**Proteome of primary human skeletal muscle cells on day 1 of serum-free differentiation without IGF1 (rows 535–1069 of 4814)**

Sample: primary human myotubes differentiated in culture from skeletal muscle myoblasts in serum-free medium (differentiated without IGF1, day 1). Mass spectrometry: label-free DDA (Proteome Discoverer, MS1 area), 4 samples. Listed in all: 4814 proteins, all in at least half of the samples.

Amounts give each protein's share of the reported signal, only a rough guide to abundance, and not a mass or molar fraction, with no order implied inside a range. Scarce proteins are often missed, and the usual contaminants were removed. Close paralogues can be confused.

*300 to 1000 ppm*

| gene | protein name |
| --- | --- |
| ACO2 | Aconitate hydratase, mitochondrial |
| ACTR1A | Alpha-centractin |
| ALG6 | Dolichyl pyrophosphate Man9GlcNAc2 alpha-1,3-glucosyltransferase |
| ANXA4 | Annexin A4 |
| ANXA7 | Annexin A7 |
| ARHGAP1 | Rho GTPase-activating protein 1 |
| ASS1 | Argininosuccinate synthase |
| ATL3 | Atlastin-3 |
| ATP1B3 | Sodium/potassium-transporting ATPase subunit beta-3 |
| BABAM2 | BRISC and BRCA1-A complex member 2 |
| BCAS1 | Breast carcinoma-amplified sequence 1 |
| CBR1 | Carbonyl reductase [NADPH] 1 |
| CD151 | CD151 antigen |
| CD82 | CD82 antigen |
| CDC37 | Hsp90 co-chaperone Cdc37 |
| CHMP4B | Charged multivesicular body protein 4b |
| COL1A1 | Collagen alpha-1(I) chain |
| COMMD2 | COMM domain-containing protein 2 |
| CPNE1 | Copine-1 |
| CRYZL1 | Quinone oxidoreductase-like protein 1 |
| CTSB | Cathepsin B |
| CTSH | Pro-cathepsin H |
| CUTA | Protein CutA |
| CYB5B | Cytochrome b5 type B |
| DDX17 | Probable ATP-dependent RNA helicase DDX17 |
| DDX20 | Probable ATP-dependent RNA helicase DDX20 |
| DLST | Dihydrolipoyllysine-residue succinyltransferase component of 2-oxoglutarate dehydrogenase complex, mitochondrial |
| DSTN | Destrin |
| DYNC1I2 | Cytoplasmic dynein 1 intermediate chain 2 |
| ECHS1 | Enoyl-CoA hydratase, mitochondrial |
| EIF2S3 | Eukaryotic translation initiation factor 2 subunit 3 |
| EIF3G | Eukaryotic translation initiation factor 3 subunit G |
| ERH | Enhancer of rudimentary homolog |
| ERLIN2 | Erlin-2 |
| ERP29 | Endoplasmic reticulum resident protein 29 |
| FAF2 | FAS-associated factor 2 |
| FKBP3 | Peptidyl-prolyl cis-trans isomerase FKBP3 |
| GET3 | ATPase GET3 |
| GLUD1 | Glutamate dehydrogenase 1, mitochondrial |
| GNAI2 | Guanine nucleotide-binding protein G(i) subunit alpha-2 |
| GPC1 | Glypican-1 |
| GSTM3 | Glutathione S-transferase Mu 3 |
| HADHA | Trifunctional enzyme subunit alpha, mitochondrial |
| HINT2 | Adenosine 5'-monophosphoramidase HINT2 |
| HMGN1 | Non-histone chromosomal protein HMG-14 |
| HNRNPA0 | Heterogeneous nuclear ribonucleoprotein A0 |
| HNRNPDL | Heterogeneous nuclear ribonucleoprotein D-like |
| HNRNPR | Heterogeneous nuclear ribonucleoprotein R |
| IARS1 | Isoleucine--tRNA ligase, cytoplasmic |
| KLHDC4 | Kelch domain-containing protein 4 |
| LAMP2 | Lysosome-associated membrane glycoprotein 2 |
| LMNB1 | Lamin-B1 |
| MAP1B | Microtubule-associated protein 1B |
| MAT2A | S-adenosylmethionine synthase isoform type-2 |
| MIB1 | E3 ubiquitin-protein ligase MIB1 |
| MXRA7 | Matrix-remodeling-associated protein 7 |
| MYDGF | Myeloid-derived growth factor |
| MYH3 | Myosin-3 |
| MYO1C | Unconventional myosin-Ic |
| MYOF | Myoferlin |
| NIPSNAP3A | Protein NipSnap homolog 3A |
| NLRX1 | NLR family member X1 |
| NTPCR | Cancer-related nucleoside-triphosphatase |
| NUDC | Nuclear migration protein nudC |
| PAICS | Bifunctional phosphoribosylaminoimidazole carboxylase/phosphoribosylaminoimidazole succinocarboxamide synthetase |
| PCNA | Proliferating cell nuclear antigen |
| PDCD6IP | Programmed cell death 6-interacting protein |
| PDLIM7 | PDZ and LIM domain protein 7 |
| PGM1 | Phosphoglucomutase-1 |
| PGRMC2 | Membrane-associated progesterone receptor component 2 |
| PLOD2 | Procollagen-lysine,2-oxoglutarate 5-dioxygenase 2 |
| PPM1G | Protein phosphatase 1G |
| PPP1CA | Serine/threonine-protein phosphatase PP1-alpha catalytic subunit |
| PPP1R14B | Protein phosphatase 1 regulatory subunit 14B |
| PRKDC | DNA-dependent protein kinase catalytic subunit |
| PSMA2 | Proteasome subunit alpha type-2 |
| PSMB3 | Proteasome subunit beta type-3 |
| PSMB5 | Proteasome subunit beta type-5 |
| PSMB7 | Proteasome subunit beta type-7 |
| RAB10 | Ras-related protein Rab-10 |
| RAB11B | Ras-related protein Rab-11B |
| RAB1A | Ras-related protein Rab-1A |
| RAB1B | Ras-related protein Rab-1B |
| RAB6A | Ras-related protein Rab-6A |
| RRBP1 | Ribosome-binding protein 1 |
| SAR1A | Small COPII coat GTPase SAR1A |
| SCAMP1 | Secretory carrier-associated membrane protein 1 |
| SHMT2 | Serine hydroxymethyltransferase, mitochondrial |
| SMAP | Small acidic protein |
| SND1 | Staphylococcal nuclease domain-containing protein 1 |
| SNRPB | Small nuclear ribonucleoprotein-associated proteins B and B' |
| SRBD1 | S1 RNA-binding domain-containing protein 1 |
| SRP14 | Signal recognition particle 14 kDa protein |
| ST13 | Hsc70-interacting protein |
| STARD9 | StAR-related lipid transfer protein 9 |
| STIP1 | Stress-induced-phosphoprotein 1 |
| SUPT16H | FACT complex subunit SPT16 |
| SUPT6H | Transcription elongation factor SPT6 |
| TMEM109 | Voltage-gated monoatomic cation channel TMEM109 |
| TSN | Translin |
| TUBB2A | Tubulin beta-2A chain |
| TXNDC5 | Thioredoxin domain-containing protein 5 |
| U2AF2 | Splicing factor U2AF 65 kDa subunit |
| UAP1 | UDP-N-acetylhexosamine pyrophosphorylase |
| UBA52 | Ubiquitin-ribosomal protein eL40 fusion protein |
| UBE2V1 | Ubiquitin-conjugating enzyme E2 variant 1 |
| VAMP3 | Vesicle-associated membrane protein 3 |

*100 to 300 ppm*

| gene name | protein |
| --- | --- |
| AARS1 | Alanine--tRNA ligase, cytoplasmic |
| ABCB10 | ATP-binding cassette sub-family B member 10, mitochondrial |
| ABHD14B | Putative protein-lysine deacylase ABHD14B |
| ACAT1 | Acetyl-CoA acetyltransferase, mitochondrial |
| ACLY | ATP-citrate synthase |
| ACOT7 | Cytosolic acyl coenzyme A thioester hydrolase |
| ADD3 | Gamma-adducin |
| AGFG1 | Arf-GAP domain and FG repeat-containing protein 1 |
| AHCY | Adenosylhomocysteinase |
| AIMP1 | Aminoacyl tRNA synthase complex-interacting multifunctional protein 1 |
| AIMP2 | Aminoacyl tRNA synthase complex-interacting multifunctional protein 2 |
| AK2 | Adenylate kinase 2, mitochondrial |
| AK3 | GTP:AMP phosphotransferase AK3, mitochondrial |
| AKAP9 | A-kinase anchor protein 9 |
| AKR1B1 | Aldo-keto reductase family 1 member B1 |
| AKR7A2 | Aflatoxin B1 aldehyde reductase member 2 |
| ALCAM | CD166 antigen |
| ALDH1B1 | Aldehyde dehydrogenase X, mitochondrial |
| ALDH4A1 | Delta-1-pyrroline-5-carboxylate dehydrogenase, mitochondrial |
| ALDH7A1 | Alpha-aminoadipic semialdehyde dehydrogenase |
| ALDH9A1 | 4-trimethylaminobutyraldehyde dehydrogenase |
| ALDOC | Fructose-bisphosphate aldolase C |
| ANKRD62 | Ankyrin repeat domain-containing protein 62 |
| ANP32E | Acidic leucine-rich nuclear phosphoprotein 32 family member E |
| ANPEP | Aminopeptidase N |
| ANXA11 | Annexin A11 |
| AP2B1 | AP-2 complex subunit beta |
| AP2S1 | AP-2 complex subunit sigma |
| APRT | Adenine phosphoribosyltransferase |
| ARCN1 | Coatomer subunit delta |
| ARF6 | ADP-ribosylation factor 6 |
| ARL1 | ADP-ribosylation factor-like protein 1 |
| ARL3 | ADP-ribosylation factor-like protein 3 |
| ARL6IP1 | ADP-ribosylation factor-like protein 6-interacting protein 1 |
| ARPC1B | Actin-related protein 2/3 complex subunit 1B |
| ASPH | Aspartyl/asparaginyl beta-hydroxylase |
| ATIC | Bifunctional purine biosynthesis protein ATIC |
| ATP1A1 | Sodium/potassium-transporting ATPase subunit alpha-1 |
| ATP2A2 | Sarcoplasmic/endoplasmic reticulum calcium ATPase 2 |
| ATP2B1 | Plasma membrane calcium-transporting ATPase 1 |
| ATP5MF | ATP synthase F(0) complex subunit f, mitochondrial |
| ATP5MG | ATP synthase F(0) complex subunit g, mitochondrial |
| ATP5PB | ATP synthase peripheral stalk subunit b, mitochondrial |
| ATP6V1B2 | V-type proton ATPase subunit B, brain isoform |
| ATP6V1E1 | V-type proton ATPase subunit E 1 |
| BAG3 | BAG family molecular chaperone regulator 3 |
| BAG6 | Large proline-rich protein BAG6 |
| BASP1 | Brain acid soluble protein 1 |
| BAX | Apoptosis regulator BAX |
| BCL2L1 | Bcl-2-like protein 1 |
| BCLAF1 | Bcl-2-associated transcription factor 1 |
| BLVRA | Biliverdin reductase A |
| BTF3L4 | Transcription factor BTF3 homolog 4 |
| BZW1 | eIF5-mimic protein 2 |
| CACYBP | Calcyclin-binding protein |
| CAND1 | Cullin-associated NEDD8-dissociated protein 1 |
| CAP2 | Adenylyl cyclase-associated protein 2 |
| CAPG | Macrophage-capping protein |
| CAPN1 | Calpain-1 catalytic subunit |
| CAPRIN1 | Caprin-1 |
| CAPZA2 | F-actin-capping protein subunit alpha-2 |
| CAT | Catalase |
| CBX3 | Chromobox protein homolog 3 |
| CC2D1B | Coiled-coil and C2 domain-containing protein 1B |
| CCDC124 | Coiled-coil domain-containing protein 124 |
| CCDC186 | Coiled-coil domain-containing protein 186 |
| CCDC88A | Girdin |
| CHMP1B | Charged multivesicular body protein 1b |
| CKAP5 | Cytoskeleton-associated protein 5 |
| CKM | Creatine kinase M-type |
| CMTR1 | Cap-specific mRNA (nucleoside-2'-O-)-methyltransferase 1 |
| CNDP2 | Cytosolic non-specific dipeptidase |
| COL6A1 | Collagen alpha-1(VI) chain |
| COL6A3 | Collagen alpha-3(VI) chain |
| COPA | Coatomer subunit alpha |
| COPB1 | Coatomer subunit beta |
| COPB2 | Coatomer subunit beta' |
| COPG1 | Coatomer subunit gamma-1 |
| COPS4 | COP9 signalosome complex subunit 4 |
| COPZ1 | Coatomer subunit zeta-1 |
| CORO1B | Coronin-1B |
| CPNE3 | Copine-3 |
| CPPED1 | Serine/threonine-protein phosphatase CPPED1 |
| CRNKL1 | Crooked neck-like protein 1 |
| CTCF | Transcriptional repressor CTCF |
| CTNNA1 | Catenin alpha-1 |
| CTNNA2 | Catenin alpha-2 |
| CTSA | Lysosomal protective protein |
| CTSZ | Cathepsin Z |
| CTTN | Src substrate cortactin |
| CYRIA | CYFIP-related Rac1 interactor A |
| DARS1 | Aspartate--tRNA ligase, cytoplasmic |
| DCTN2 | Dynactin subunit 2 |
| DDAH2 | Putative hydrolase DDAH2 |
| DDT | D-dopachrome decarboxylase |
| DDX1 | ATP-dependent RNA helicase DDX1 |
| DDX39B | Spliceosome RNA helicase DDX39B |
| DDX49 | Probable ATP-dependent RNA helicase DDX49 |
| DDX5 | Probable ATP-dependent RNA helicase DDX5 |
| DECR1 | 2,4-dienoyl-CoA reductase [(3E)-enoyl-CoA-producing], mitochondrial |
| DEK | Protein DEK |
| DHX57 | Putative ATP-dependent RNA helicase DHX57 |
| DHX9 | ATP-dependent RNA helicase A |
| DNAJA1 | DnaJ homolog subfamily A member 1 |
| DNAJB4 | DnaJ homolog subfamily B member 4 |
| DNAJC8 | DnaJ homolog subfamily C member 8 |
| DTYMK | Thymidylate kinase |
| EFHD2 | EF-hand domain-containing protein D2 |
| EHD1 | EH domain-containing protein 1 |
| EIF2B3 | Translation initiation factor eIF2B subunit gamma |
| EIF2S1 | Eukaryotic translation initiation factor 2 subunit 1 |
| EIF2S2 | Eukaryotic translation initiation factor 2 subunit 2 |
| EIF3A | Eukaryotic translation initiation factor 3 subunit A |
| EIF3B | Eukaryotic translation initiation factor 3 subunit B |
| EIF3C | Eukaryotic translation initiation factor 3 subunit C |
| EIF3F | Eukaryotic translation initiation factor 3 subunit F |
| EIF4A2 | Eukaryotic initiation factor 4A-II |
| EIF4E | Eukaryotic translation initiation factor 4E |
| EIF4G2 | Eukaryotic translation initiation factor 4 gamma 2 |
| EIF4H | Eukaryotic translation initiation factor 4H |
| EIF5B | Eukaryotic translation initiation factor 5B |
| EIF6 | Eukaryotic translation initiation factor 6 |
| ELAVL1 | ELAV-like protein 1 |
| ELOB | Elongin-B |
| ENO3 | Beta-enolase |
| EPDR1 | Mammalian ependymin-related protein 1 |
| EPRS1 | Bifunctional glutamate/proline--tRNA ligase |
| ERAP2 | Endoplasmic reticulum aminopeptidase 2 |
| ERGIC1 | Endoplasmic reticulum-Golgi intermediate compartment protein 1 |
| ERO1A | ERO1-like protein alpha |
| ESYT1 | Extended synaptotagmin-1 |
| ETF1 | Eukaryotic peptide chain release factor subunit 1 |
| ETFB | Electron transfer flavoprotein subunit beta |
| FABP3 | Fatty acid-binding protein, heart |
| FAM162A | Protein FAM162A |
| FASN | Fatty acid synthase |
| FBLN2 | Fibulin-2 |
| FERMT2 | Fermitin family homolog 2 |
| FH | Fumarate hydratase, mitochondrial |
| FHL2 | Four and a half LIM domains protein 2 |
| FKBP2 | Peptidyl-prolyl cis-trans isomerase FKBP2 |
| FUBP1 | Far upstream element-binding protein 1 |
| FUNDC2 | FUN14 domain-containing protein 2 |
| G3BP1 | Ras GTPase-activating protein-binding protein 1 |
| GAA | Lysosomal alpha-glucosidase |
| GAPDHS | Glyceraldehyde-3-phosphate dehydrogenase, testis-specific |
| GARS1 | Glycine--tRNA ligase |
| GFPT1 | Glutamine--fructose-6-phosphate aminotransferase [isomerizing] 1 |
| GGA3 | ADP-ribosylation factor-binding protein GGA3 |
| GGH | Gamma-glutamyl hydrolase |
| GLIPR2 | Golgi-associated plant pathogenesis-related protein 1 |
| GNAS | Guanine nucleotide-binding protein G(s) subunit alpha isoforms XLas |
| GNB2 | Guanine nucleotide-binding protein G(I)/G(S)/G(T) subunit beta-2 |
| GNPNAT1 | Glucosamine 6-phosphate N-acetyltransferase |
| GOT2 | Aspartate aminotransferase, mitochondrial |
| GPAA1 | GPI-anchor transamidase component GPAA1 |
| GPNMB | Transmembrane glycoprotein NMB |
| GPS1 | COP9 signalosome complex subunit 1 |
| GRHPR | Glyoxylate reductase/hydroxypyruvate reductase |
| GSR | Glutathione reductase, mitochondrial |
| GSS | Glutathione synthetase |
| GSTK1 | Glutathione S-transferase kappa 1 |
| GSTT2B | Glutathione S-transferase theta-2B |
| H1-3 | Histone H1.3 |
| HACD3 | Very-long-chain (3R)-3-hydroxyacyl-CoA dehydratase 3 |
| HACL1 | 2-hydroxyacyl-CoA lyase 1 |
| HADH | Hydroxyacyl-coenzyme A dehydrogenase, mitochondrial |
| HADHB | Trifunctional enzyme subunit beta, mitochondrial |
| HARS1 | Histidine--tRNA ligase, cytoplasmic |
| HDLBP | Vigilin |
| HEBP2 | Heme-binding protein 2 |
| HIBADH | 3-hydroxyisobutyrate dehydrogenase, mitochondrial |
| HK1 | Hexokinase-1 |
| HLA-A | HLA class I histocompatibility antigen, A alpha chain |
| HLA-C | HLA class I histocompatibility antigen, C alpha chain |
| HM13 | Signal peptide peptidase |
| HMGB3 | High mobility group protein B3 |
| HNRNPAB | Heterogeneous nuclear ribonucleoprotein A/B |
| HNRNPF | Heterogeneous nuclear ribonucleoprotein F |
| HNRNPH1 | Heterogeneous nuclear ribonucleoprotein H |
| HNRNPH3 | Heterogeneous nuclear ribonucleoprotein H3 |
| HNRNPUL2 | Heterogeneous nuclear ribonucleoprotein U-like protein 2 |
| HSPA4 | Heat shock 70 kDa protein 4 |
| HYOU1 | Hypoxia up-regulated protein 1 |
| IDH1 | Isocitrate dehydrogenase [NADP] cytoplasmic |
| IMPDH2 | Inosine-5'-monophosphate dehydrogenase 2 |
| IPO5 | Importin-5 |
| KCMF1 | E3 ubiquitin-protein ligase KCMF1 |
| KDSR | 3-ketodihydrosphingosine reductase |
| KHSRP | Far upstream element-binding protein 2 |
| KIF5B | Kinesin-1 heavy chain |
| KPNB1 | Importin subunit beta-1 |
| KRT7 | Keratin, type II cytoskeletal 7 |
| KTN1 | Kinectin |
| LARS2 | Leucine--tRNA ligase, mitochondrial |
| LGALS3 | Galectin-3 |
| LMAN1 | Protein ERGIC-53 |
| LMAN2L | VIP36-like protein |
| LRP1 | Prolow-density lipoprotein receptor-related protein 1 |
| LRPPRC | Leucine-rich PPR motif-containing protein, mitochondrial |
| LRSAM1 | E3 ubiquitin-protein ligase LRSAM1 |
| M6PR | Cation-dependent mannose-6-phosphate receptor |
| MACF1 | Microtubule-actin cross-linking factor 1, isoforms 1/2/3/4/5 |
| MACROH2A1 | Core histone macro-H2A.1 |
| MAGT1 | Dolichyl-diphosphooligosaccharide--protein glycosyltransferase subunit MAGT1 |
| MANF | Mesencephalic astrocyte-derived neurotrophic factor |
| MAP3K4 | Mitogen-activated protein kinase kinase kinase 4 |
| MAPK1 | Mitogen-activated protein kinase 1 |
| MAPK3 | Mitogen-activated protein kinase 3 |
| MAPRE3 | Microtubule-associated protein RP/EB family member 3 |
| MATR3 | Matrin-3 |
| ME2 | NAD-dependent malic enzyme, mitochondrial |
| MFGE8 | Lactadherin |
| MGST1 | Microsomal glutathione S-transferase 1 |
| MMP2 | 72 kDa type IV collagenase |
| MNAT1 | CDK-activating kinase assembly factor MAT1 |
| MRC2 | C-type mannose receptor 2 |
| MRPL47 | Large ribosomal subunit protein uL29m |
| MRPS10 | Small ribosomal subunit protein uS10m |
| MT-ND5 | NADH-ubiquinone oxidoreductase chain 5 |
| MTAP | S-methyl-5'-thioadenosine phosphorylase |
| MTHFD1 | C-1-tetrahydrofolate synthase, cytoplasmic |
| MYADM | Myeloid-associated differentiation marker |
| MYBBP1A | Myb-binding protein 1A |
| MYH14 | Myosin-14 |
| MYL11 | Myosin regulatory light chain 11 |
| NAE1 | NEDD8-activating enzyme E1 regulatory subunit |
| NAGK | N-acetyl-D-glucosamine kinase |
| NANS | N-acetylneuraminate-9-phosphate synthase |
| NAP1L4 | Nucleosome assembly protein 1-like 4 |
| NARS1 | Asparagine--tRNA ligase, cytoplasmic |
| NASP | Nuclear autoantigenic sperm protein |
| NAXD | ATP-dependent (S)-NAD(P)H-hydrate dehydratase |
| NCEH1 | Neutral cholesterol ester hydrolase 1 |
| NDRG1 | Protein NDRG1 |
| NDUFA7 | NADH dehydrogenase [ubiquinone] 1 alpha subcomplex subunit 7 |
| NDUFB11 | NADH dehydrogenase [ubiquinone] 1 beta subcomplex subunit 11, mitochondrial |
| NF1 | Neurofibromin |
| NPEPPS | Puromycin-sensitive aminopeptidase |
| NPTN | Neuroplastin |
| NSDHL | Sterol-4-alpha-carboxylate 3-dehydrogenase, decarboxylating |
| NUMA1 | Nuclear mitotic apparatus protein 1 |
| NUMBL | Numb-like protein |
| NUP133 | Nuclear pore complex protein Nup133 |
| OLA1 | Obg-like ATPase 1 |
| OTUB1 | Ubiquitin thioesterase OTUB1 |
| P3H1 | Prolyl 3-hydroxylase 1 |
| PABPN1 | Polyadenylate-binding protein 2 |
| PAFAH1B1 | Platelet-activating factor acetylhydrolase IB subunit beta |
| PAIP1 | Polyadenylate-binding protein-interacting protein 1 |
| PAK2 | Serine/threonine-protein kinase PAK 2 |
| PARP1 | Poly [ADP-ribose] polymerase 1 |
| PARVA | Alpha-parvin |
| PC | Pyruvate carboxylase, mitochondrial |
| PCBP3 | Poly(rC)-binding protein 3 |
| PCMT1 | Protein-L-isoaspartate(D-aspartate) O-methyltransferase |
| PCYOX1 | Prenylcysteine oxidase 1 |
| PDAP1 | 28 kDa heat- and acid-stable phosphoprotein |
| PDCD6 | Programmed cell death protein 6 |
| PDHA1 | Pyruvate dehydrogenase E1 component subunit alpha, somatic form, mitochondrial |
| PDHB | Pyruvate dehydrogenase E1 component subunit beta, mitochondrial |
| PDLIM3 | PDZ and LIM domain protein 3 |
| PEA15 | Astrocytic phosphoprotein PEA-15 |
| PFKL | ATP-dependent 6-phosphofructokinase, liver type |
| PGLS | 6-phosphogluconolactonase |
| PGM3 | Phosphoacetylglucosamine mutase |
| PHGDH | D-3-phosphoglycerate dehydrogenase |
| PICALM | Phosphatidylinositol-binding clathrin assembly protein |
| PIN1 | Peptidyl-prolyl cis-trans isomerase NIMA-interacting 1 |
| PODXL | Podocalyxin |
| POLR1G | DNA-directed RNA polymerase I subunit RPA34 |
| PON2 | Serum paraoxonase/arylesterase 2 |
| PPA1 | Inorganic pyrophosphatase |
| PPID | Peptidyl-prolyl cis-trans isomerase D |
| PPP1R12A | Protein phosphatase 1 regulatory subunit 12A |
| PPP3CA | Protein phosphatase 3 catalytic subunit alpha |
| PPP5C | Serine/threonine-protein phosphatase 5 |
| PRAF2 | PRA1 family protein 2 |
| PRKAR1A | cAMP-dependent protein kinase type I-alpha regulatory subunit |
| PRKAR2A | cAMP-dependent protein kinase type II-alpha regulatory subunit |
| PRMT1 | Protein arginine N-methyltransferase 1 |
| PRUNE2 | Protein prune homolog 2 |
| PSMA5 | Proteasome subunit alpha type-5 |
| PSMB2 | Proteasome subunit beta type-2 |
| PSMB4 | Proteasome subunit beta type-4 |
| PSMC1 | 26S proteasome regulatory subunit 4 |
| PSMC2 | 26S proteasome regulatory subunit 7 |
| PSMC3 | 26S proteasome regulatory subunit 6A |
| PSMC5 | 26S proteasome regulatory subunit 8 |
| PSMC6 | 26S proteasome regulatory subunit 10B |
| PSMD11 | 26S proteasome non-ATPase regulatory subunit 11 |
| PSMD13 | 26S proteasome non-ATPase regulatory subunit 13 |
| PSMD3 | 26S proteasome non-ATPase regulatory subunit 3 |
| PSMD4 | 26S proteasome non-ATPase regulatory subunit 4 |
| PSMD7 | 26S proteasome non-ATPase regulatory subunit 7 |
| PSMD8 | 26S proteasome non-ATPase regulatory subunit 8 |
| PSME3 | Proteasome activator complex subunit 3 |
| PTGES | Prostaglandin E synthase |
| PTGR1 | Prostaglandin reductase 1 |
| PTPA | Serine/threonine-protein phosphatase 2A activator |
| PXN | Paxillin |
| PYCR3 | Pyrroline-5-carboxylate reductase 3 |
| PYGB | Glycogen phosphorylase, brain form |
| PYGL | Glycogen phosphorylase, liver form |
| RAB14 | Ras-related protein Rab-14 |
| RAB2A | Ras-related protein Rab-2A |
| RAB35 | Ras-related protein Rab-35 |
| RAB5C | Ras-related protein Rab-5C |
| RAB6D | Ras-related protein Rab-6D |
| RAD23B | UV excision repair protein RAD23 homolog B |
| RALY | RNA-binding protein Raly |
| RANBP10 | Ran-binding protein 10 |
| RANBP6 | Ran-binding protein 6 |
| RAP1B | Ras-related protein Rap-1b |
| RARS1 | Arginine--tRNA ligase, cytoplasmic |
| RBM10 | RNA-binding protein 10 |
| RBM25 | RNA-binding protein 25 |
| RBM39 | RNA-binding protein 39 |
| RBM8A | RNA-binding protein 8A |
| RBP1 | Retinol-binding protein 1 |
| RDX | Radixin |
| REEP3 | Receptor expression-enhancing protein 3 |
| RER1 | Protein RER1 |
| RIMBP3C | RIMS-binding protein 3C |
| RNPEP | Aminopeptidase B |
| RPL36A | Large ribosomal subunit protein eL42 |
| RPL36AL | Ribosomal protein eL42-like |
| RPS27A | Ubiquitin-ribosomal protein eS31 fusion protein |
| RRAS | Ras-related protein R-Ras |
| RSU1 | Ras suppressor protein 1 |
| RTCB | RNA-splicing ligase RtcB homolog |
| RTRAF | RNA transcription, translation and transport factor protein |
| RUVBL2 | RuvB-like 2 |
| SARNP | SAP domain-containing ribonucleoprotein |
| SARS1 | Serine--tRNA ligase, cytoplasmic |
| SBDS | Ribosome maturation protein SBDS |
| SCARB2 | Lysosome membrane protein 2 |
| SDAD1 | Protein SDA1 homolog |
| SEC11A | Signal peptidase complex catalytic subunit SEC11A |
| SEC13 | Protein SEC13 homolog |
| SERPINB6 | Serpin B6 |
| SF3B3 | Splicing factor 3B subunit 3 |
| SFXN3 | Sideroflexin-3 |
| SGTA | Small glutamine-rich tetratricopeptide repeat-containing protein alpha |
| SKIC3 | Superkiller complex protein 3 |
| SKP1 | S-phase kinase-associated protein 1 |
| SLC16A3 | Monocarboxylate transporter 4 |
| SLC25A24 | Mitochondrial adenyl nucleotide antiporter SLC25A24 |
| SLC25A4 | ADP/ATP translocase 1 |
| SLC7A5 | Large neutral amino acids transporter small subunit 1 |
| SMAP1 | Stromal membrane-associated protein 1 |
| SMC1A | Structural maintenance of chromosomes protein 1A |
| SMS | Spermine synthase |
| SMURF2 | E3 ubiquitin-protein ligase SMURF2 |
| SNRNP70 | U1 small nuclear ribonucleoprotein 70 kDa |
| SNRPA | U1 small nuclear ribonucleoprotein A |
| SNRPD2 | Small nuclear ribonucleoprotein Sm D2 |
| SNRPD3 | Small nuclear ribonucleoprotein Sm D3 |
| SNTB1 | Beta-1-syntrophin |
| SNX2 | Sorting nexin-2 |
| SNX6 | Sorting nexin-6 |
| SORD | Sorbitol dehydrogenase |
| SP140L | Nuclear body protein SP140-like protein |
| SPAG9 | C-Jun-amino-terminal kinase-interacting protein 4 |
| SPCS2 | Signal peptidase complex subunit 2 |
| SPCS3 | Signal peptidase complex subunit 3 |
| SRI | Sorcin |
| SRRM1 | Serine/arginine repetitive matrix protein 1 |
| STAT1 | Signal transducer and activator of transcription 1-alpha/beta |
| STRAP | Serine-threonine kinase receptor-associated protein |
| STRN4 | Striatin-4 |
| STT3A | Dolichyl-diphosphooligosaccharide--protein glycosyltransferase subunit STT3A |
| SUCLG1 | Succinate--CoA ligase [ADP/GDP-forming] subunit alpha, mitochondrial |
| SUMO1 | Small ubiquitin-related modifier 1 |
| SYPL1 | Synaptophysin-like protein 1 |
| SYVN1 | E3 ubiquitin-protein ligase synoviolin |
| TAPBP | Tapasin |
| TARDBP | TAR DNA-binding protein 43 |
| TARS1 | Threonine--tRNA ligase 1, cytoplasmic |
| TCERG1 | Transcription elongation regulator 1 |
| TECR | Very-long-chain enoyl-CoA reductase |
| TMED4 | Transmembrane emp24 domain-containing protein 4 |
| TMED7 | Transmembrane emp24 domain-containing protein 7 |
| TMEM245 | Transmembrane protein 245 |
| TMOD3 | Tropomodulin-3 |
| TMPO | Lamina-associated polypeptide 2, isoforms beta/gamma |
| TMX1 | Thioredoxin-related transmembrane protein 1 |
| TMX3 | Protein disulfide-isomerase TMX3 |
| TNPO1 | Transportin-1 |
| TPM2 | Tropomyosin beta chain |
| TPP1 | Tripeptidyl-peptidase 1 |
| TPT1 | Translationally-controlled tumor protein |
| TRA2A | Transformer-2 protein homolog alpha |
| TRA2B | Transformer-2 protein homolog beta |
| TRAP1 | Heat shock protein 75 kDa, mitochondrial |
| TRIM28 | Transcription intermediary factor 1-beta |
| TRIM72 | Tripartite motif-containing protein 72 |
| TTC39C | Tetratricopeptide repeat protein 39C |
| TUBA1C | Tubulin alpha-1C chain |
| TWF1 | Twinfilin-1 |
| TXN | Thioredoxin |
| U2AF1 | Splicing factor U2AF 35 kDa subunit |
| UBE2F | NEDD8-conjugating enzyme UBE2F |
| UBE2K | Ubiquitin-conjugating enzyme E2 K |
| UBE2V2 | Ubiquitin-conjugating enzyme E2 variant 2 |
| UBL4A | Ubiquitin-like protein 4A |
| UBQLN1 | Ubiquilin-1 |
| UCHL1 | Ubiquitin carboxyl-terminal hydrolase isozyme L1 |
| UGP2 | UTP--glucose-1-phosphate uridylyltransferase |
| UMPS | Uridine 5'-monophosphate synthase |
| UQCRC1 | Cytochrome b-c1 complex subunit 1, mitochondrial |
| UQCRC2 | Cytochrome b-c1 complex subunit 2, mitochondrial |
| USP5 | Ubiquitin carboxyl-terminal hydrolase 5 |
| VAMP5 | Vesicle-associated membrane protein 5 |
| VAPA | Vesicle-associated membrane protein-associated protein A |
| VDAC3 | Non-selective voltage-gated ion channel VDAC3 |
| VPS29 | Vacuolar protein sorting-associated protein 29 |
| VPS35 | Vacuolar protein sorting-associated protein 35 |
| VTA1 | Vacuolar protein sorting-associated protein VTA1 homolog |
| WARS1 | Tryptophan--tRNA ligase, cytoplasmic |
| XPO1 | Exportin-1 |
| XRN2 | 5'-3' exoribonuclease 2 |
| YARS1 | Tyrosine--tRNA ligase, cytoplasmic |
| YBX1 | Y-box-binding protein 1 |
| YIPF5 | Protein YIPF5 |
| ZDHHC17 | Palmitoyltransferase ZDHHC17 |
| ZFYVE1 | Zinc finger FYVE domain-containing protein 1 |
| ZMAT2 | Zinc finger matrin-type protein 2 |